## Macaca fascicularis PCYOX1L – Prenylcysteine oxidase 1 like

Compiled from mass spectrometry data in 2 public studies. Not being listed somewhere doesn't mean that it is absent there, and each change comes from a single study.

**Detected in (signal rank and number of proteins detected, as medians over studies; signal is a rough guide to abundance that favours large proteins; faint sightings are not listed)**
cerebral cortex [rank 2900 of 5300 (1 study)]
spinal cord [rank 3200 of 5200 (1 study)]

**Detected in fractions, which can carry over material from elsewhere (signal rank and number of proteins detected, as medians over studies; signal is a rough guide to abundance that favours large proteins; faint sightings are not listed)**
cerebral cortex, synaptosomes [rank 1900 of 7900 (1 study)]